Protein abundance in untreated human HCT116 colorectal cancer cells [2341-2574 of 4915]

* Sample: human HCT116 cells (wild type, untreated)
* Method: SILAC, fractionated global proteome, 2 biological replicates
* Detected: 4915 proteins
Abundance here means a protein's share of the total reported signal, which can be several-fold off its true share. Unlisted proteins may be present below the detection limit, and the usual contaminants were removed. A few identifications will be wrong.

* Kelch domain-containing protein 4 (KLHDC4) [Q8TBB5] [28 ppm]
* Fermitin family homolog 2 (FERMT2) [Q96AC1] [28 ppm]
* Protein virilizer homolog (VIRMA) [Q69YN4] [27 ppm]
* Guanine nucleotide-binding protein G(s) subunit alpha isoforms XLas (GNAS) [Q5JWF2] [27 ppm]
* Core histone macro-H2A.2 (MACROH2A2) [Q9P0M6] [27 ppm]
* DNA repair protein XRCC4 (XRCC4) [Q13426] [27 ppm]
* Histidine--tRNA ligase, mitochondrial (HARS2) [P49590] [27 ppm]
* Synaptosomal-associated protein 23 (SNAP23) [O00161] [27 ppm]
* Rhotekin (RTKN) [Q9BST9] [27 ppm]
* WD repeat-containing protein 55 (WDR55) [Q9H6Y2] [27 ppm]
* Septin-10 (SEPTIN10) [Q9P0V9] [27 ppm]
* Beta-centractin (ACTR1B) [P42025] [27 ppm]
* Cadherin-1 (CDH1) [P12830] [27 ppm]
* Transducin beta-like protein 2 (TBL2) [Q9Y4P3] [27 ppm]
* DNA excision repair protein ERCC-6-like (ERCC6L) [Q2NKX8] [27 ppm]
* Small COPII coat GTPase SAR1B (SAR1B) [Q9Y6B6] [27 ppm]
* RalA-binding protein 1 (RALBP1) [Q15311] [27 ppm]
* Ferritin heavy chain (FTH1) [P02794] [27 ppm]
* Lysosome-associated membrane glycoprotein 1 (LAMP1) [P11279] [27 ppm]
* SWI/SNF-related matrix-associated actin-dependent regulator of chromatin subfamily A containing DEAD/H box 1 (SMARCAD1) [Q9H4L7] [27 ppm]
* Protein arginine N-methyltransferase 3 (PRMT3) [O60678] [27 ppm]
* Ubiquitin-like protein 4A (UBL4A) [P11441] [27 ppm]
* Echinoderm microtubule-associated protein-like 2 (EML2) [O95834] [27 ppm]
* B-cell lymphoma/leukemia 10 (BCL10) [O95999] [27 ppm]
* Rho guanine nucleotide exchange factor 16 (ARHGEF16) [Q5VV41] [27 ppm]
* Spermatid perinuclear RNA-binding protein (STRBP) [Q96SI9] [27 ppm]
* Influenza virus NS1A-binding protein (IVNS1ABP) [Q9Y6Y0] [27 ppm]
* E3 ubiquitin-protein ligase ARIH1 (ARIH1) [Q9Y4X5] [27 ppm]
* UPF0488 protein C8orf33 (C8orf33) [Q9H7E9] [27 ppm]
* Ribose-phosphate pyrophosphokinase 1 (PRPS1) [P60891] [27 ppm]
* CDK-activating kinase assembly factor MAT1 (MNAT1) [P51948] [27 ppm]
* HIG1 domain family member 2A, mitochondrial (HIGD2A) [Q9BW72] [27 ppm]
* F-box only protein 2 (FBXO2) [Q9UK22] [27 ppm]
* La-related protein 7 (LARP7) [Q4G0J3] [26 ppm]
* U6 snRNA-associated Sm-like protein LSm1 (LSM1) [O15116] [26 ppm]
* Alpha- and gamma-adaptin-binding protein p34 (AAGAB) [Q6PD74] [26 ppm]
* Heme-binding protein 2 (HEBP2) [Q9Y5Z4] [26 ppm]
* Sphingosine-1-phosphate lyase 1 (SGPL1) [O95470] [26 ppm]
* Small ribosomal subunit protein uS2m (MRPS2) [Q9Y399] [26 ppm]
* Serine/threonine-protein phosphatase 6 catalytic subunit (PPP6C) [O00743] [26 ppm]
* Oxysterol-binding protein-related protein 9 (OSBPL9) [Q96SU4] [26 ppm]
* Rab3 GTPase-activating protein catalytic subunit (RAB3GAP1) [Q15042] [26 ppm]
* Early endosome antigen 1 (EEA1) [Q15075] [26 ppm]
* Trafficking protein particle complex subunit 3 (TRAPPC3) [O43617] [26 ppm]
* Coiled-coil domain-containing protein 12 (CCDC12) [Q8WUD4] [26 ppm]
* Plexin-B2 (PLXNB2) [O15031] [26 ppm]
* Dimethyladenosine transferase 2, mitochondrial (TFB2M) [Q9H5Q4] [26 ppm]
* Solute carrier family 12 member 2 (SLC12A2) [P55011] [26 ppm]
* Ras-related protein Rap-2b (RAP2B) [P61225] [26 ppm]
* Proteasome activator complex subunit 4 (PSME4) [Q14997] [26 ppm]
* Exosome complex component RRP45 (EXOSC9) [Q06265] [26 ppm]
* Transformer-2 protein homolog alpha (TRA2A) [Q13595] [26 ppm]
* Protein phosphatase inhibitor 2 (PPP1R2/PPP1R2B) [P41236] [26 ppm]
* Osteoclast-stimulating factor 1 (OSTF1) [Q92882] [26 ppm]
* Quinone oxidoreductase (CRYZ) [Q08257] [26 ppm]
* Disintegrin and metalloproteinase domain-containing protein 10 (ADAM10) [O14672] [26 ppm]
* Cysteine protease ATG4B (ATG4B) [Q9Y4P1] [26 ppm]
* Peptidyl-prolyl cis-trans isomerase FKBP8 (FKBP8) [Q14318] [26 ppm]
* N-acetylglucosamine-6-sulfatase (GNS) [P15586] [26 ppm]
* Oxysterol-binding protein-related protein 3 (OSBPL3) [Q9H4L5] [26 ppm]
* Transmembrane 9 superfamily member 4 (TM9SF4) [Q92544] [25 ppm]
* RNA-binding protein 10 (RBM10) [P98175] [25 ppm]
* Microtubule-associated protein tau (MAPT) [P10636] [25 ppm]
* Uncharacterized protein (K7EQG2) [25 ppm]
* Retinoblastoma-binding protein 5 (RBBP5) [Q15291] [25 ppm]
* Cytidine deaminase (CDA) [P32320] [25 ppm]
* U3 small nucleolar RNA-associated protein 25 homolog (UTP25) [Q68CQ4] [25 ppm]
* Large ribosomal subunit protein mL54 (MRPL54) [Q6P161] [25 ppm]
* Centrin-2 (CETN2) [P41208] [25 ppm]
* Inhibitor of nuclear factor kappa-B kinase subunit alpha (CHUK) [O15111] [25 ppm]
* Large ribosomal subunit protein bL9m (MRPL9) [Q9BYD2] [25 ppm]
* YTH domain-containing protein 1 (YTHDC1) [Q96MU7] [25 ppm]
* Casein kinase I isoform delta (CSNK1D) [P48730] [25 ppm]
* Ribonuclease P protein subunit p38 (RPP38) [P78345] [25 ppm]
* RalBP1-associated Eps domain-containing protein 1 (REPS1) [Q96D71] [25 ppm]
* Kinesin light chain 3 (KLC3) [Q6P597] [25 ppm]
* Mitochondrial import inner membrane translocase subunit Tim17-A (TIMM17A) [Q99595] [25 ppm]
* Nuclear factor NF-kappa-B p105 subunit (NFKB1) [P19838] [25 ppm]
* Bromodomain adjacent to zinc finger domain protein 1A (BAZ1A) [Q9NRL2] [25 ppm]
* Cytosolic purine 5'-nucleotidase (NT5C2) [P49902] [25 ppm]
* DNA-directed RNA polymerase II subunit RPB3 (POLR2C) [P19387] [25 ppm]
* Ubiquitin-conjugating enzyme E2 H (UBE2H) [P62256] [25 ppm]
* NADH dehydrogenase [ubiquinone] iron-sulfur protein 8, mitochondrial (NDUFS8) [O00217] [25 ppm]
* Protein-lysine N-trimethyltransferase SMYD5 (SMYD5) [Q6GMV2] [25 ppm]
* Wings apart-like protein homolog (WAPL) [Q7Z5K2] [25 ppm]
* COP9 signalosome complex subunit 7a (COPS7A) [Q9UBW8] [25 ppm]
* PCI domain-containing protein 2 (PCID2) [Q5JVF3] [25 ppm]
* Mitochondrial ribonuclease P catalytic subunit (PRORP) [O15091] [25 ppm]
* Sodium/potassium-transporting ATPase subunit beta-1 (ATP1B1) [P05026] [25 ppm]
* Telomerase Cajal body protein 1 (WRAP53) [Q9BUR4] [25 ppm]
* Probable bifunctional dTTP/UTP pyrophosphatase/methyltransferase protein (ASMTL) [O95671] [24 ppm]
* Oxysterol-binding protein-related protein 11 (OSBPL11) [Q9BXB4] [24 ppm]
* Interferon-inducible double-stranded RNA-dependent protein kinase activator A (PRKRA) [O75569] [24 ppm]
* 2-iminobutanoate/2-iminopropanoate deaminase (RIDA) [P52758] [24 ppm]
* Protein transport protein Sec16A (SEC16A) [O15027] [24 ppm]
* 5'-AMP-activated protein kinase catalytic subunit alpha-1 (PRKAA1) [Q13131] [24 ppm]
* Pogo transposable element with ZNF domain (POGZ) [Q7Z3K3] [24 ppm]
* General transcription factor IIE subunit 1 (GTF2E1) [P29083] [24 ppm]
* Protein lin-7 homolog C (LIN7C) [Q9NUP9] [24 ppm]
* V-type proton ATPase subunit D (ATP6V1D) [Q9Y5K8] [24 ppm]
* E3 ubiquitin-protein ligase Itchy homolog (ITCH) [Q96J02] [24 ppm]
* Syntaxin-12 (STX12) [Q86Y82] [24 ppm]
* DNA polymerase delta subunit 2 (POLD2) [P49005] [24 ppm]
* Phosphatidylinositol 5-phosphate 4-kinase type-2 alpha (PIP4K2A) [P48426] [24 ppm]
* Testis-expressed protein 10 (TEX10) [Q9NXF1] [24 ppm]
* Translation initiation factor eIF2 assembly protein (CDC123) [O75794] [24 ppm]
* Transmembrane protein 214 (TMEM214) [Q6NUQ4] [24 ppm]
* Nuclear pore membrane glycoprotein 210 (NUP210) [Q8TEM1] [24 ppm]
* Tripeptidyl-peptidase 1 (TPP1) [O14773] [24 ppm]
* PRA1 family protein 3 (ARL6IP5) [O75915] [24 ppm]
* LanC-like protein 2 (LANCL2) [Q9NS86] [24 ppm]
* Signal peptidase complex subunit 3 (SPCS3) [P61009] [24 ppm]
* RNA guanine-N7 methyltransferase activating subunit (RAMAC) [Q9BTL3] [24 ppm]
* Retinol dehydrogenase 13 (RDH13) [Q8NBN7] [24 ppm]
* Fructose-2,6-bisphosphatase TIGAR (TIGAR) [Q9NQ88] [24 ppm]
* Transportin-2 (TNPO2) [O14787] [24 ppm]
* CXXC motif containing zinc binding protein (CZIB) [Q9NWV4] [24 ppm]
* Pre-mRNA-splicing factor 38A (PRPF38A) [Q8NAV1] [24 ppm]
* AP-1 complex subunit mu-2 (AP1M2) [Q9Y6Q5] [24 ppm]
* Gamma-taxilin (TXLNG) [Q9NUQ3] [24 ppm]
* Transcriptional repressor protein YY1 (YY1) [P25490] [24 ppm]
* Putative RNA-binding protein Luc7-like 1 (LUC7L) [Q9NQ29] [24 ppm]
* Probable ATP-dependent RNA helicase DDX41 (DDX41) [Q9UJV9] [24 ppm]
* Ribosomal biogenesis protein LAS1L (LAS1L) [Q9Y4W2] [24 ppm]
* SCY1-like protein 2 (SCYL2) [Q6P3W7] [24 ppm]
* Mannose-1-phosphate guanylyltransferase catalytic subunit beta (GMPPB) [Q9Y5P6] [24 ppm]
* Acyl-protein thioesterase 1 (LYPLA1) [O75608] [24 ppm]
* Oxaloacetate tautomerase FAHD1, mitochondrial (FAHD1) [Q6P587] [24 ppm]
* Integrin alpha-V (ITGAV) [P06756] [24 ppm]
* Damage-control phosphatase ARMT1 (ARMT1) [Q9H993] [24 ppm]
* Oxidized purine nucleoside triphosphate hydrolase (NUDT1) [P36639] [23 ppm]
* Tissue factor (F3) [P13726] [23 ppm]
* Xaa-Pro dipeptidase (PEPD) [P12955] [23 ppm]
* Alpha-parvin (PARVA) [Q9NVD7] [23 ppm]
* Palmitoyl-protein thioesterase 1 (PPT1) [P50897] [23 ppm]
* U6 snRNA-associated Sm-like protein LSm6 (LSM6) [P62312] [23 ppm]
* RNA-binding protein 12B (RBM12B) [Q8IXT5] [23 ppm]
* UPF0696 protein C11orf68 (C11orf68) [Q9H3H3] [23 ppm]
* Acireductone dioxygenase (ADI1) [Q9BV57] [23 ppm]
* Bcl-2-like protein 13 (BCL2L13) [Q9BXK5] [23 ppm]
* Pre-mRNA-splicing factor CWC22 homolog (CWC22) [Q9HCG8] [23 ppm]
* GDP-fucose protein O-fucosyltransferase 1 (POFUT1) [Q9H488] [23 ppm]
* Growth hormone-inducible transmembrane protein (GHITM) [Q9H3K2] [23 ppm]
* Ribulose-phosphate 3-epimerase (RPE) [Q96AT9] [23 ppm]
* Adenosine 5'-monophosphoramidase HINT2 (HINT2) [Q9BX68] [23 ppm]
* Erbin (ERBIN) [Q96RT1] [23 ppm]
* Estradiol 17-beta-dehydrogenase 11 (HSD17B11) [Q8NBQ5] [23 ppm]
* Segment polarity protein dishevelled homolog DVL-2 (DVL2) [O14641] [23 ppm]
* Cyclin-dependent kinases regulatory subunit 1 (CKS1B) [P61024] [23 ppm]
* EKC/KEOPS complex subunit GON7 (GON7) [Q9BXV9] [23 ppm]
* Sperm-associated antigen 7 (SPAG7) [O75391] [23 ppm]
* Protein SCO2 homolog, mitochondrial (SCO2) [O43819] [23 ppm]
* Deoxyribonuclease TATDN1 (TATDN1) [Q6P1N9] [23 ppm]
* Transcription initiation factor IIE subunit beta (GTF2E2) [P29084] [23 ppm]
* Protein FAM91A1 (FAM91A1) [Q658Y4] [23 ppm]
* GTP-binding protein 10 (GTPBP10) [A4D1E9] [23 ppm]
* DNA-directed RNA polymerase I subunit RPA2 (POLR1B) [Q9H9Y6] [23 ppm]
* Protein CIP2A (CIP2A) [Q8TCG1] [23 ppm]
* Sideroflexin-3 (SFXN3) [Q9BWM7] [23 ppm]
* Gamma-aminobutyric acid receptor-associated protein-like 2 (GABARAPL2) [P60520] [23 ppm]
* Putative heat shock protein HSP 90-beta 4 (HSP90AB4P) [Q58FF6] [23 ppm, detected in 1 of 2]
* Mitotic checkpoint serine/threonine-protein kinase BUB1 beta (BUB1B) [O60566] [22 ppm]
* cAMP-dependent protein kinase type II-alpha regulatory subunit (PRKAR2A) [P13861] [22 ppm]
* Negative elongation factor B (NELFB) [Q8WX92] [22 ppm]
* Mothers against decapentaplegic homolog 2 (SMAD2) [Q15796] [22 ppm]
* Xaa-Pro aminopeptidase 3 (XPNPEP3) [Q9NQH7] [22 ppm]
* Hydroxysteroid dehydrogenase-like protein 2 (HSDL2) [Q6YN16] [22 ppm]
* DDB1- and CUL4-associated factor 1 (DCAF1) [Q9Y4B6] [22 ppm]
* Glomulin (GLMN) [Q92990] [22 ppm]
* Isoaspartyl peptidase/L-asparaginase (ASRGL1) [Q7L266] [22 ppm]
* Diablo IAP-binding mitochondrial protein (DIABLO) [Q9NR28] [22 ppm]
* Syntenin-1 (SDCBP) [O00560] [22 ppm]
* Deoxynucleoside triphosphate triphosphohydrolase SAMHD1 (SAMHD1) [Q9Y3Z3] [22 ppm]
* Phosphatidylinositol 4-kinase type 2-alpha (PI4K2A) [Q9BTU6] [22 ppm]
* RNA polymerase II subunit A C-terminal domain phosphatase SSU72 (SSU72) [Q9NP77] [22 ppm]
* Pleckstrin homology-like domain family A member 2 (PHLDA2) [Q53GA4] [22 ppm]
* Ubiquitin domain-containing protein UBFD1 (UBFD1) [O14562] [22 ppm]
* Tubulin-specific chaperone C (TBCC) [Q15814] [22 ppm]
* ATP synthase F(0) complex subunit 8 (MT-ATP8) [P03928] [22 ppm]
* Guanine nucleotide-binding protein subunit alpha-13 (GNA13) [Q14344] [22 ppm]
* Mitochondrial inner membrane protein OXA1L (OXA1L) [Q15070] [22 ppm]
* Myosin phosphatase Rho-interacting protein (MPRIP) [Q6WCQ1] [22 ppm]
* Interferon-induced protein with tetratricopeptide repeats 5 (IFIT5) [Q13325] [22 ppm]
* Protein SPT2 homolog (SPTY2D1) [Q68D10] [22 ppm]
* Transcription factor Sp1 (SP1) [P08047] [22 ppm]
* Large ribosomal subunit protein bL27m (MRPL27) [Q9P0M9] [22 ppm]
* Set1/Ash2 histone methyltransferase complex subunit ASH2 (ASH2L) [Q9UBL3] [22 ppm]
* 2'-5'-oligoadenylate synthase 3 (OAS3) [Q9Y6K5] [22 ppm]
* eEF1A lysine and N-terminal methyltransferase (METTL13) [Q8N6R0] [22 ppm]
* Splicing regulatory glutamine/lysine-rich protein 1 (SREK1) [Q8WXA9] [22 ppm]
* Ubiquitin conjugation factor E4 A (UBE4A) [Q14139] [22 ppm]
* Protein TANC2 (TANC2) [Q9HCD6] [22 ppm]
* Transcriptional activator protein Pur-alpha (PURA) [Q00577] [21 ppm]
* TBC1 domain family member 10B (TBC1D10B) [Q4KMP7] [21 ppm]
* CD59 glycoprotein (CD59) [P13987] [21 ppm]
* PITH domain-containing protein 1 (PITHD1) [Q9GZP4] [21 ppm]
* Protein timeless homolog (TIMELESS) [Q9UNS1] [21 ppm]
* NFU1 iron-sulfur cluster scaffold homolog, mitochondrial (NFU1) [Q9UMS0] [21 ppm]
* UV excision repair protein RAD23 homolog A (RAD23A) [P54725] [21 ppm]
* Integrator complex subunit 1 (INTS1) [Q8N201] [21 ppm]
* Ubiquitin-conjugating enzyme E2 Q1 (UBE2Q1) [Q7Z7E8] [21 ppm]
* Splicing factor YJU2 (YJU2) [Q9BW85] [21 ppm]
* Syntaxin-18 (STX18) [Q9P2W9] [21 ppm]
* Unconventional myosin-Id (MYO1D) [O94832] [21 ppm]
* Argininosuccinate lyase (ASL) [P04424] [21 ppm]
* Integrator complex subunit 9 (INTS9) [Q9NV88] [21 ppm]
* Guanidinoacetate N-methyltransferase (GAMT) [Q14353] [21 ppm]
* Large ribosomal subunit protein uL24m (MRPL24) [Q96A35] [21 ppm]
* 26S proteasome non-ATPase regulatory subunit 10 (PSMD10) [O75832] [21 ppm]
* ATR-interacting protein (ATRIP) [Q8WXE1] [21 ppm]
* Cytochrome c oxidase subunit NDUFA4 (NDUFA4) [O00483] [21 ppm]
* Copper transport protein ATOX1 (ATOX1) [O00244] [21 ppm]
* DNA-directed RNA polymerase II subunit RPB9 (POLR2I) [P36954] [21 ppm]
* Bis(5'-nucleosyl)-tetraphosphatase [asymmetrical] (NUDT2) [P50583] [21 ppm]
* Ubiquitin carboxyl-terminal hydrolase 36 (USP36) [Q9P275] [21 ppm]
* Nonsense-mediated mRNA decay factor SMG9 (SMG9) [Q9H0W8] [21 ppm]
* Disks large homolog 1 (DLG1) [Q12959] [21 ppm]
* Cytochrome b-c1 complex subunit 9 (UQCR10) [Q9UDW1] [21 ppm]
* Large ribosomal subunit protein bL28m (MRPL28) [Q13084] [21 ppm]
* Bifunctional coenzyme A synthase (COASY) [Q13057] [21 ppm]
* Protein LZIC (LZIC) [Q8WZA0] [21 ppm]
* E3 ubiquitin-protein ligase CHIP (STUB1) [Q9UNE7] [21 ppm]
* Lipoma-preferred partner (LPP) [Q93052] [21 ppm]
* ATP-dependent RNA helicase DHX29 (DHX29) [Q7Z478] [21 ppm]
* NADH dehydrogenase [ubiquinone] 1 alpha subcomplex subunit 2 (NDUFA2) [O43678] [21 ppm]
* Histone chaperone ASF1A (ASF1A) [Q9Y294] [21 ppm]
* SHC SH2 domain-binding protein 1 (SHCBP1) [Q8NEM2] [21 ppm]
* Tight junction protein 2 (TJP2) [Q9UDY2] [21 ppm]
* Ankyrin repeat and KH domain-containing protein 1 (ANKHD1) [Q8IWZ3] [21 ppm]
* Glycogen synthase kinase-3 beta (GSK3B) [P49841] [21 ppm]
* tRNA (34-2'-O)-methyltransferase regulator WDR6 (WDR6) [Q9NNW5] [21 ppm]
* Tubulin-specific chaperone E (TBCE) [Q15813] [21 ppm]
* Putative divalent cation/proton antiporter TMEM165 (TMEM165) [Q9HC07] [20 ppm]
* Actin-histidine N-methyltransferase (SETD3) [Q86TU7] [20 ppm]